**Sarkosyl-insoluble proteins from the angular gyrus of elderly human brains without Alzheimer's disease [1-468 of 7502]**

Angular gyrus tissue from age-matched control donors was homogenized in 1% sarkosyl with high salt and then ultracentrifuged. The detergent-insoluble pellet was digested and fractionated before label-free analysis. In Alzheimer's disease this fraction concentrates aggregated proteins such as tau. In control brain it mainly holds detergent-resistant cytoskeletal and membrane assemblies.

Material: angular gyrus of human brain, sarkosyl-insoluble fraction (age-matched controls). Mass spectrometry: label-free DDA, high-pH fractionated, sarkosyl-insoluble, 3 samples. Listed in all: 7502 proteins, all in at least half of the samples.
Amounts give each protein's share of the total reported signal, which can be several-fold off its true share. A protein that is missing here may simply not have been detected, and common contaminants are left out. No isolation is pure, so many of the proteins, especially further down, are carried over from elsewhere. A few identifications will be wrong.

Gene name	Accession	Amount (%)	Known location
DYNC1H1	Q14204	0.45	cytoplasm and cytoskeleton
PLEC	Q15149	0.43	cytoplasm and cytoskeleton
SPTAN1	Q13813	0.38	cytoplasm and cytoskeleton
SPTBN1	Q01082	0.35	cytoplasm and cytoskeleton
BSN	Q9UPA5	0.33	cytoplasm and presynaptic active zone
NSF	P46459	0.33	cytoplasm
GAPDH	P04406	0.32	cytoplasm and cytosol
DLG4	P78352	0.28	cell membrane and postsynaptic density
CNP	P09543	0.27	membrane and melanosome
COL6A3	P12111	0.25	secreted and extracellular space
CNTNAP1	P78357	0.25	membrane and cell junction
FLNA	P21333	0.25	cytoplasm and cell cortex
ANK2	Q01484	0.24	cytoplasm and cytoskeleton
DPYSL2	Q16555	0.24	cytoplasm and cytosol
HSD17B4	P51659	0.23	peroxisome
NNT	Q13423	0.21	mitochondrion
AGL	P35573	0.21	cytoplasm
ANK3	Q12955	0.2	cytoplasm and cytoskeleton
DNM1	Q05193	0.2	cell membrane and membrane
PFKP	Q01813	0.2	cytoplasm
VDAC3	Q9Y277	0.19	mitochondrion and membrane
LRP1	Q07954	0.19	cell membrane and membrane
MYO5A	Q9Y4I1	0.18	
FASN	P49327	0.18	cytoplasm and melanosome
PCCA	P05165	0.18	mitochondrion
PRKCG	P05129	0.18	cytoplasm and perinuclear region
GPD2	P43304	0.17	mitochondrion
HK1	P19367	0.17	mitochondrion and cytoplasm
CAMK2D	Q13557	0.17	cell membrane and sarcolemma
CNTN1	Q12860	0.17	cell membrane
GOT2	P00505	0.16	mitochondrion and cell membrane
SLC25A3	Q00325	0.16	mitochondrion
MYH9	P35579	0.16	cytoplasm and cytoskeleton
SRCIN1	Q9C0H9	0.16	cytoplasm and cytoskeleton
CLTC	Q00610	0.15	cytoplasmic vesicle membrane and membrane
NDUFS1	P28331	0.15	mitochondrion
PCLO	Q9Y6V0	0.15	presynaptic active zone
MT-CO2	P00403	0.15	mitochondrion
VDAC1	P21796	0.15	mitochondrion and cell membrane
PFKM	P08237	0.15	cytoplasm
GLS	O94925	0.14	mitochondrion and cytoplasm
CKMT1A	P12532	0.14	mitochondrion
ALDOC	P09972	0.14	
MAP1B	P46821	0.14	cytoplasm and cytoskeleton
ATP5F1B	P06576	0.14	mitochondrion
TNR	Q92752	0.14	secreted and extracellular space
PRKDC	P78527	0.14	nucleus and nucleolus
IQSEC2	Q5JU85	0.14	cytoplasm
HSPA12A	O43301	0.14	cytoplasm and nucleus
NFASC	O94856	0.14	cell membrane and cell junction
ATP1A1	P05023	0.14	cell membrane and basolateral cell membrane
DMXL2	Q8TDJ6	0.14	cytoplasmic vesicle and secretory vesicle
MAP2	P11137	0.14	cytoplasm and cytoskeleton
ACTN4	O43707	0.14	nucleus and cytoplasm
EPB41L1	Q9H4G0	0.14	cytoplasm and cytoskeleton
CASKIN1	Q8WXD9	0.13	cytoplasm
MVP	Q14764	0.13	cytoplasm and nucleus
DLAT	P10515	0.13	mitochondrion
VWF	P04275	0.13	secreted and extracellular space
EPB41L3	Q9Y2J2	0.13	cytoplasm and cytoskeleton
ALDOA	P04075	0.13	cytoplasm and myofibril
HNRNPU	Q00839	0.13	nucleus and chromosome
RAB14	P61106	0.13	recycling endosome and early endosome membrane
RAC1	P63000	0.13	cell membrane and melanosome
ACO2	Q99798	0.13	mitochondrion
ATP6V1A	P38606	0.13	cytoplasm and cytosol
HSPA5	P11021	0.13	endoplasmic reticulum and melanosome
TUFM	P49411	0.12	mitochondrion
C1QC	P02747	0.12	secreted and cell surface
PC	P11498	0.12	mitochondrion
UQCRC2	P22695	0.12	mitochondrion
SHANK3	Q9BYB0	0.12	cytoplasm and postsynaptic density
A2M	P01023	0.12	secreted
SYNGAP1	Q96PV0	0.12	
LRPPRC	P42704	0.12	mitochondrion and nucleus
IGSF8	Q969P0	0.12	cell membrane
HSPG2	P98160	0.12	secreted and extracellular space
GLUL	P15104	0.12	cytoplasm and cytosol
MAPT	P10636	0.12	cytoplasm and cytosol
AHNAK	Q09666	0.12	nucleus
AP2A1	O95782	0.12	cell membrane and membrane
NDUFV1	P49821	0.12	mitochondrion
ATP2A2	P16615	0.12	endoplasmic reticulum and sarcoplasmic reticulum membrane
VCP	P55072	0.12	cytoplasm and cytosol
VDAC2	P45880	0.12	mitochondrion and membrane
FLOT2	Q14254	0.11	cell membrane and membrane
HSPA8	P11142	0.11	cytoplasm and melanosome
OGDH	Q02218	0.11	mitochondrion and nucleus
UPF1	Q92900	0.11	cytoplasm and p-body
NDUFS3	O75489	0.11	mitochondrion
SYN1	P17600	0.11	synapse and Golgi
UQCRQ	O14949	0.11	mitochondrion
SPATA18	Q8TC71	0.11	cytoplasm and cytosol
IGSF9B	Q9UPX0	0.11	postsynaptic cell membrane and postsynaptic density
WDR37	Q9Y2I8	0.11	cytoplasm and nucleus
FLOT1	O75955	0.1	cell membrane and endosome
CACNA2D1	P54289	0.1	membrane and cell membrane
ATP1A2	P50993	0.1	membrane and cell membrane
HADHA	P40939	0.1	mitochondrion
UBA1	P22314	0.1	cytoplasm and mitochondrion
IDH2	P48735	0.1	mitochondrion
TKT	P29401	0.1	
OGT	O15294	0.1	nucleus and cytoplasm
PGK1	P00558	0.1	cytoplasm and cytosol
DPP10	Q8N608	0.1	cell membrane
SPTBN2	O15020	0.1	cytoplasm and cytoskeleton
DCLK1	O15075	0.1	
ATP1A3	P13637	0.1	cell membrane
NEFL	P07196	0.1	cell projection and axon
OGDHL	Q9ULD0	0.1	mitochondrion
ATP5MK	Q96IX5	0.1	mitochondrion
WDR47	O94967	0.1	cytoplasm and cytoskeleton
WDR7	Q9Y4E6	0.1	
NDUFA9	Q16795	0.099	mitochondrion
DPP6	P42658	0.099	cell membrane
CAMK2B	Q13554	0.099	cytoplasm and cytoskeleton
DPYSL3	Q14195	0.099	cytoplasm and cell projection
UCHL1	P09936	0.099	cytoplasm and endoplasmic reticulum
NEFM	P07197	0.098	cytoplasm and cytoskeleton
AP2M1	Q96CW1	0.098	cell membrane and membrane
MDH2	P40926	0.098	mitochondrion
PLCB1	Q9NQ66	0.098	nucleus and cytoplasm
TLN2	Q9Y4G6	0.097	cytoplasm and cell junction
COL6A1	P12109	0.097	secreted and extracellular space
TENM4	Q6N022	0.097	cell membrane and cell projection
BCAN	Q96GW7	0.096	secreted and extracellular space
ATP5F1A	P25705	0.096	mitochondrion and cell membrane
ARHGAP35	Q9NRY4	0.096	cytoplasm and cytoskeleton
DPYSL4	O14531	0.095	cytoplasm
FBN1	P35555	0.095	secreted and extracellular space
PYGB	P11216	0.095	
PSD3	Q9NYI0	0.094	cell membrane and cell projection
SEPTIN7	Q16181	0.094	cytoplasm and chromosome
GFAP	P14136	0.093	cytoplasm
SUCLA2	Q9P2R7	0.093	mitochondrion
SDHA	P31040	0.092	mitochondrion
NRCAM	Q92823	0.091	cell membrane and cell projection
DDB1	Q16531	0.091	cytoplasm and nucleus
GPI	P06744	0.091	cytoplasm and secreted
NEGR1	Q7Z3B1	0.091	cell membrane
ACACA	Q13085	0.09	cytoplasm and cytosol
VIM	P08670	0.089	cytoplasm and cytoskeleton
RAN	P62826	0.089	nucleus and cytoplasm
ALB	P02768	0.089	secreted
RYR2	Q92736	0.088	sarcoplasmic reticulum membrane
CRMP1	Q14194	0.087	cytoplasm and cytoskeleton
INA	Q16352	0.087	
MBP	P02686	0.086	myelin membrane and nucleus
MAOB	P27338	0.086	mitochondrion
ACAT1	P24752	0.085	mitochondrion
CIT	O14578	0.085	cytoplasm
ANXA6	P08133	0.085	cytoplasm and melanosome
IMMT	Q16891	0.084	mitochondrion
SBF1	O95248	0.084	cytoplasm and perinuclear region
ACTN1	P12814	0.084	cytoplasm and cytoskeleton
SYNJ1	O43426	0.083	cytoplasm and perinuclear region
PCCB	P05166	0.083	mitochondrion
DNAJC6	O75061	0.083	cytoplasmic vesicle and clathrin-coated vesicle
FN1	P02751	0.083	secreted and extracellular space
ANK1	P16157	0.083	cytoplasm and cytoskeleton
CAMK2A	Q9UQM7	0.082	synapse and postsynaptic density
ACLY	P53396	0.082	cytoplasm and cytosol
NDUFB9	Q9Y6M9	0.082	mitochondrion
GANAB	Q14697	0.08	endoplasmic reticulum and Golgi
ALDH6A1	Q02252	0.08	mitochondrion
ATP1B2	P14415	0.08	cell membrane
MTCH2	Q9Y6C9	0.079	mitochondrion
EPHX1	P07099	0.079	microsome membrane and endoplasmic reticulum
IGHM	P01871	0.079	secreted and cell membrane
COPA	P53621	0.079	cytoplasm and Golgi
DNPEP	Q9ULA0	0.079	cytoplasm
L1CAM	P32004	0.079	cell membrane and cell projection
PRKCB	P05771	0.079	cytoplasm and nucleus
CSDE1	O75534	0.078	cytoplasm and stress granule
ATP6V0A1	Q93050	0.078	cytoplasmic vesicle and clathrin-coated vesicle membrane
STXBP1	P61764	0.078	cytoplasm and cytosol
MYO18A	Q92614	0.077	Golgi and cytoplasm
KIF21A	Q7Z4S6	0.077	cytoplasm and cytoskeleton
ALDH5A1	P51649	0.077	mitochondrion
ACOX3	O15254	0.077	peroxisome
MYH10	P35580	0.077	cell projection and lamellipodium
HNRNPM	P52272	0.077	nucleus and nucleolus
CKB	P12277	0.077	cytoplasm and cytosol
SYNPO	Q8N3V7	0.076	cytoplasm and cytoskeleton
PTK2B	Q14289	0.076	cytoplasm and perinuclear region
ATP1B1	P05026	0.076	cell membrane and apical cell membrane
SIRT2	Q8IXJ6	0.076	nucleus and cytoplasm
IARS2	Q9NSE4	0.076	mitochondrion
VPS13C	Q709C8	0.076	mitochondrion and lipid droplet
GRIN1	Q05586	0.076	cell membrane and postsynaptic cell membrane
CD47	Q08722	0.076	cell membrane
HSPA2	P54652	0.076	cytoplasm and cytoskeleton
MAP1A	P78559	0.076	cytoplasm and cytoskeleton
GOT1	P17174	0.076	cytoplasm
AGAP2	Q99490	0.076	cytoplasm and nucleus
CNTNAP2	Q9UHC6	0.075	membrane and cell projection
EEF2	P13639	0.075	cytoplasm and nucleus
OPA1	O60313	0.075	mitochondrion
TCP1	P17987	0.075	cytoplasm and cytosol
LLGL1	Q15334	0.075	early endosome membrane and Golgi
PHB2	Q99623	0.074	mitochondrion and cytoplasm
PLP1	P60201	0.074	cell membrane and myelin membrane
KBTBD11	O94819	0.074	
TENM2	Q9NT68	0.074	cell membrane and presynaptic cell membrane
ATIC	P31939	0.074	cytoplasm and cytosol
CEP170B	Q9Y4F5	0.074	cytoplasm and cytoskeleton
NTM	Q9P121	0.074	cell membrane
DST	Q03001	0.073	cytoplasm and cytoskeleton
GUK1	Q16774	0.073	photoreceptor inner segment and cytoplasm
ATP2B2	Q01814	0.073	cell membrane and synapse
BAIAP2	Q9UQB8	0.073	cytoplasm and membrane
LONP1	P36776	0.073	mitochondrion
ICAM5	Q9UMF0	0.072	membrane
TPI1	P60174	0.072	cytoplasm
PSMA6	P60900	0.072	cytoplasm and nucleus
OXCT1	P55809	0.072	mitochondrion
PDCD6IP	Q8WUM4	0.072	cytoplasm and cytosol
RPH3A	Q9Y2J0	0.072	cytoplasmic vesicle and secretory vesicle
COX7A2L	O14548	0.072	mitochondrion
ALDH1L1	O75891	0.072	cytoplasm and cytosol
PKM	P14618	0.072	cytoplasm and nucleus
COL14A1	Q05707	0.071	secreted and extracellular space
DIP2B	Q9P265	0.071	cell projection and dendrite
RPL13	P26373	0.071	cytoplasm
GNL1	P36915	0.071	
TLN1	Q9Y490	0.071	cell projection and ruffle membrane
DPYSL5	Q9BPU6	0.071	cytoplasm
HSPA9	P38646	0.071	mitochondrion and nucleus
IQSEC1	Q6DN90	0.07	cytoplasm and nucleus
ALDH7A1	P49419	0.07	cytoplasm and cytosol
LAP3	P28838	0.07	cytoplasm
SAMM50	Q9Y512	0.07	mitochondrion and cytoplasm
AJM1	C9J069	0.069	apical cell membrane and cell projection
ALDH9A1	P49189	0.069	cytoplasm and cytosol
DCTN1	Q14203	0.069	cytoplasm and cytoskeleton
COX4I1	P13073	0.069	mitochondrion
ATP5ME	P56385	0.069	mitochondrion
MAPRE2	Q15555	0.069	cytoplasm and cytoskeleton
NDUFB3	O43676	0.069	mitochondrion
STXBP6	Q8NFX7	0.068	cytoplasm and membrane
VCAN	P13611	0.068	secreted and extracellular space
HNRNPA2B1	P22626	0.068	nucleus and nucleoplasm
CRYAB	P02511	0.068	cytoplasm and nucleus
AHCY	P23526	0.068	cytoplasm and melanosome
COL6A2	P12110	0.068	secreted and extracellular space
DLGAP1	O14490	0.068	cell membrane and postsynaptic density
CAT	P04040	0.067	peroxisome
DLD	P09622	0.067	mitochondrion and nucleus
NDUFA2	O43678	0.067	mitochondrion
UBR4	Q5T4S7	0.067	cytoplasm and cytoskeleton
ABR	Q12979	0.067	cell projection and dendritic spine
PACS1	Q6VY07	0.067	Golgi
NDUFS2	O75306	0.067	mitochondrion
SLC25A12	O75746	0.066	mitochondrion
ARHGEF2	Q92974	0.066	cytoplasm and cytoskeleton
FGA	P02671	0.066	secreted
ACSL6	Q9UKU0	0.066	mitochondrion and peroxisome
PFKL	P17858	0.066	cytoplasm
CDC42BPB	Q9Y5S2	0.066	cytoplasm and cell membrane
PKP4	Q99569	0.066	cell junction and desmosome
EEF1A1	P68104	0.066	cytoplasm and nucleus
ABLIM2	Q6H8Q1	0.066	cytoplasm
PDIA3	P30101	0.066	endoplasmic reticulum and melanosome
NDUFB10	O96000	0.066	mitochondrion
LRRC47	Q8N1G4	0.066	
SYN3	O14994	0.065	cytoplasmic vesicle and secretory vesicle
GRIA2	P42262	0.065	cell membrane and postsynaptic cell membrane
PRKCA	P17252	0.065	cytoplasm and cell membrane
ALDH2	P05091	0.065	mitochondrion
NBEA	Q8NFP9	0.065	cytoplasm and membrane
KIAA1217	Q5T5P2	0.065	cytoplasm and cytoskeleton
ENPP6	Q6UWR7	0.065	cell membrane
CCT7	Q99832	0.065	cytoplasm
VWA8	A3KMH1	0.065	mitochondrion and peroxisome
BLTP1	Q2LD37	0.065	cell membrane and endoplasmic reticulum
KIF1A	Q12756	0.064	cytoplasm and cytoskeleton
COX6C	P09669	0.064	mitochondrion
ACADVL	P49748	0.064	mitochondrion
PDHX	O00330	0.064	mitochondrion
ECHS1	P30084	0.064	mitochondrion
AAK1	Q2M2I8	0.064	cell membrane and membrane
ACOT7	O00154	0.064	cytoplasm and cytosol
PRDX1	Q06830	0.064	cytoplasm and melanosome
CA4	P22748	0.064	cell membrane
DBT	P11182	0.064	mitochondrion
SEPTIN11	Q9NVA2	0.064	cytoplasm and cytoskeleton
AP3D1	O14617	0.063	cytoplasm and Golgi
CAMSAP3	Q9P1Y5	0.063	cytoplasm and cytoskeleton
SYNE1	Q8NF91	0.063	nucleus and cytoplasm
MACF1	Q9UPN3	0.063	cytoplasm and cytoskeleton
CD59	P13987	0.063	cell membrane and secreted
ALAD	P13716	0.063	cytoplasm and cytosol
NBEAL2	Q6ZNJ1	0.063	endoplasmic reticulum
HNRNPC	P07910	0.063	nucleus
DNM3	Q9UQ16	0.063	cytoplasm and cytoskeleton
COL1A1	P02452	0.062	secreted and extracellular space
IDH3A	P50213	0.062	mitochondrion
PPP3CA	Q08209	0.062	cytoplasm and cell membrane
PDHA1	P08559	0.062	mitochondrion
PNPT1	Q8TCS8	0.062	cytoplasm and mitochondrion
AP3M2	P53677	0.062	Golgi and cytoplasmic vesicle membrane
ALDH4A1	P30038	0.062	mitochondrion
DDX1	Q92499	0.062	nucleus and cytoplasm
VCPIP1	Q96JH7	0.062	nucleus and cytoplasm
ATP6V0D1	P61421	0.062	membrane and lysosome
NPEPPS	P55786	0.061	cytoplasm and cytosol
GRM5	P41594	0.061	cell membrane
HDLBP	Q00341	0.061	cytoplasm and nucleus
SORL1	Q92673	0.061	Golgi and endosome membrane
ATP6V1B2	P21281	0.061	apical cell membrane and melanosome
PTPRZ1	P23471	0.061	cell membrane and secreted
GABRB2	P47870	0.061	postsynaptic cell membrane and cell membrane
PTPRD	P23468	0.061	membrane
MDH1	P40925	0.061	cytoplasm and cytosol
CORO2B	Q9UQ03	0.06	cytoplasm and cytoskeleton
TF	P02787	0.06	secreted
SLC25A5	P05141	0.06	mitochondrion and membrane
LDHA	P00338	0.06	cytoplasm
NRXN3	Q9Y4C0	0.06	presynaptic cell membrane
MAT2A	P31153	0.06	
TRIM28	Q13263	0.06	nucleus
GLUD1	P00367	0.06	mitochondrion and endoplasmic reticulum
SEPTIN9	Q9UHD8	0.06	cytoplasm and cytoskeleton
PAFAH1B1	P43034	0.059	cytoplasm and cytoskeleton
PHYHIP	Q92561	0.059	
MTHFD1	P11586	0.059	cytoplasm
HSPD1	P10809	0.059	mitochondrion
AMPD2	Q01433	0.059	
SNAP25	P60880	0.059	cytoplasm and perinuclear region
CNTN2	Q02246	0.059	cell membrane
CCT3	P49368	0.059	cytoplasm
CTSD	P07339	0.059	lysosome and melanosome
ITGA5	P08648	0.058	cell membrane and cell junction
BCAS3	Q9H6U6	0.058	nucleus and cytoplasm
KCTD16	Q68DU8	0.058	presynaptic cell membrane and postsynaptic cell membrane
HSPE1	P61604	0.058	mitochondrion
GNAZ	P19086	0.058	membrane
CTNND2	Q9UQB3	0.058	nucleus and cell junction
MATR3	P43243	0.058	nucleus
RPL6	Q02878	0.058	cytoplasm and cytosol
FGB	P02675	0.058	secreted
AK5	Q9Y6K8	0.057	cytoplasm
CKAP5	Q14008	0.057	cytoplasm and cytoskeleton
AP2A2	O94973	0.057	cell membrane and membrane
CAMK2G	Q13555	0.057	sarcoplasmic reticulum membrane
SLC4A4	Q9Y6R1	0.057	basolateral cell membrane and cell membrane
SF3B3	Q15393	0.057	nucleus
APEH	P13798	0.057	cytoplasm
EPRS1	P07814	0.057	cytoplasm and cytosol
AIFM1	O95831	0.056	mitochondrion and cytoplasm
RAB3GAP2	Q9H2M9	0.056	cytoplasm and endoplasmic reticulum
QDPR	P09417	0.056	
RACK1	P63244	0.056	cell membrane and cytoplasm
SOD2	P04179	0.056	mitochondrion
PHACTR1	Q9C0D0	0.056	cytoplasm and synapse
PSMB2	P49721	0.056	cytoplasm and nucleus
HNRNPUL2	Q1KMD3	0.056	nucleus
ADAR	P55265	0.056	cytoplasm and nucleus
LMNA	P02545	0.055	nucleus and nucleoplasm
COL12A1	Q99715	0.055	secreted and extracellular space
MYCBP2	O75592	0.055	nucleus and cell projection
NCKAP1	Q9Y2A7	0.055	cell membrane and cell projection
TRIM2	Q9C040	0.055	cytoplasm
ARHGAP32	A7KAX9	0.055	postsynaptic density and cell projection
LAMB2	P55268	0.055	secreted and extracellular space
PSAT1	Q9Y617	0.055	
ARHGAP39	Q9C0H5	0.055	nucleus
HYOU1	Q9Y4L1	0.055	endoplasmic reticulum
LDHB	P07195	0.055	cytoplasm and mitochondrion
SLC25A11	Q02978	0.055	mitochondrion
CNDP2	Q96KP4	0.054	cytoplasm
HBA1	P69905	0.054	
ALDH1A1	P00352	0.054	cytoplasm and cytosol
ETFA	P13804	0.054	mitochondrion
TANC2	Q9HCD6	0.054	cell projection and dendritic spine
ADD1	P35611	0.054	cytoplasm and cytoskeleton
UBXN6	Q9BZV1	0.054	cytoplasm and cytosol
CAND1	Q86VP6	0.054	cytoplasm and nucleus
PSMB5	P28074	0.054	cytoplasm and nucleus
NCAN	O14594	0.054	secreted
ATAT1	Q5SQI0	0.054	cytoplasm and membrane
VPS13A	Q96RL7	0.054	mitochondrion and endoplasmic reticulum
HAPLN4	Q86UW8	0.054	secreted and extracellular space
DLG2	Q15700	0.054	cell membrane and postsynaptic density
VPS13D	Q5THJ4	0.054	
HAPLN2	Q9GZV7	0.054	secreted and extracellular space
ARPC1A	Q92747	0.054	cytoplasm and cytoskeleton
SORBS2	O94875	0.054	cytoplasm and perinuclear region
GRIPAP1	Q4V328	0.054	early endosome membrane and recycling endosome membrane
TUBB4A	P04350	0.054	cytoplasm and cytoskeleton
ANKFY1	Q9P2R3	0.054	cytoplasm and endosome membrane
PI4KA	P42356	0.054	cytoplasm and cell membrane
SND1	Q7KZF4	0.053	cytoplasm and nucleus
IMPDH2	P12268	0.053	cytoplasm and nucleus
HNRNPK	P61978	0.053	cytoplasm and nucleus
ABAT	P80404	0.053	mitochondrion
OXR1	Q8N573	0.053	mitochondrion
HAPLN1	P10915	0.053	secreted and extracellular space
SCP2	P22307	0.053	peroxisome and cytoplasm
GYG1	P46976	0.053	cytoplasm and nucleus
HUWE1	Q7Z6Z7	0.053	cytoplasm and nucleus
MARS1	P56192	0.053	cytoplasm and cytosol
FLNB	O75369	0.053	cytoplasm and cell cortex
FLNC	Q14315	0.053	cytoplasm and membrane
WDFY3	Q8IZQ1	0.052	nucleus and cytoplasm
FBXO2	Q9UK22	0.052	cytoplasm and microsome membrane
TAGLN3	Q9UI15	0.052	
ATG2B	Q96BY7	0.052	preautophagosomal structure membrane and lipid droplet
FARSB	Q9NSD9	0.052	cytoplasm
KCNAB2	Q13303	0.052	cytoplasm and membrane
PRPF8	Q6P2Q9	0.052	nucleus
SFXN1	Q9H9B4	0.052	mitochondrion
PLXNA4	Q9HCM2	0.052	cell membrane
MYO1D	O94832	0.052	cytoplasm and perikaryon
PITPNM1	O00562	0.052	cytoplasm and Golgi
SV2A	Q7L0J3	0.052	presynapse and cytoplasmic vesicle
ATP5PO	P48047	0.052	mitochondrion
RAP1GAP	P47736	0.052	Golgi
NEFH	P12036	0.051	cytoplasm and cytoskeleton
CAMKV	Q8NCB2	0.051	cell membrane and cytoplasmic vesicle membrane
H4C1	P62805	0.051	nucleus and chromosome
CYCS	P99999	0.051	mitochondrion
SUGP2	Q8IX01	0.051	nucleus
C3	P01024	0.051	secreted and cell surface
RAB3A	P20336	0.051	cytoplasm and cytosol
PPP2R1A	P30153	0.051	cytoplasm and nucleus
SPTBN4	Q9H254	0.051	cytoplasm and cytoskeleton
PLXNA1	Q9UIW2	0.051	cell membrane
USP5	P45974	0.051	cytoplasm and stress granule
KALRN	O60229	0.051	cytoplasm and cytoskeleton
HACD3	Q9P035	0.051	endoplasmic reticulum
SFXN3	Q9BWM7	0.051	mitochondrion
FGG	P02679	0.05	secreted
MINK1	Q8N4C8	0.05	cytoplasm and postsynaptic density
GDI1	P31150	0.05	cytoplasm and Golgi
KCTD12	Q96CX2	0.05	presynaptic cell membrane and postsynaptic cell membrane
SORBS1	Q9BX66	0.05	cell junction and adherens junction
RAB11B	Q15907	0.05	recycling endosome membrane and cytoplasmic vesicle
RDH11	Q8TC12	0.05	endoplasmic reticulum
ESYT1	Q9BSJ8	0.05	endoplasmic reticulum and cell membrane
NCKIPSD	Q9NZQ3	0.05	nucleus
ANKS1B	Q7Z6G8	0.05	cytoplasm and nucleus
EEF1G	P26641	0.049	
CAMKK1	Q8N5S9	0.049	cytoplasm and nucleus
FARP1	Q9Y4F1	0.049	cell membrane and synapse
PIP5K1C	O60331	0.049	cell membrane and endomembrane system
FAM171A1	Q5VUB5	0.049	cell membrane
TNC	P24821	0.049	secreted and extracellular space
STXBP5	Q5T5C0	0.049	cytoplasm and cell membrane
PTPRF	P10586	0.049	membrane
PRMT5	O14744	0.049	cytoplasm and nucleus
SHANK2	Q9UPX8	0.049	apical cell membrane and cytoplasm
ERLIN2	O94905	0.049	endoplasmic reticulum
TBCD	Q9BTW9	0.049	cell junction and tight junction
TRIO	O75962	0.048	cytoplasm and cell projection
CLASP2	O75122	0.048	cytoplasm and cytoskeleton
DLGAP2	Q9P1A6	0.048	cell membrane and postsynaptic density
CS	O75390	0.048	mitochondrion
UQCRC1	P31930	0.048	mitochondrion
HSPA4L	O95757	0.048	cytoplasm and nucleus
LAMA2	P24043	0.048	secreted and extracellular space
PIN1	Q13526	0.048	nucleus and cytoplasm
ARHGAP21	Q5T5U3	0.048	Golgi and cell junction
CACNA2D2	Q9NY47	0.048	membrane
TJP1	Q07157	0.047	cell membrane and cell junction
ATP2B4	P23634	0.047	cell membrane and cell projection
SYT1	P21579	0.047	cytoplasmic vesicle and secretory vesicle membrane
ENO1	P06733	0.047	cytoplasm and cell membrane

The most intense proteins are cytoskeletal and membrane-skeleton components (dynein heavy chain, plectin, spectrins, ankyrins, filamin-A). Alongside them are presynaptic scaffolds (bassoon, piccolo) and the postsynaptic scaffold DLG4, plus nodal and myelin proteins such as CNTNAP1, neurofascin and CNP. Haptoglobin and collagen VI probably come from blood and vessels in the tissue.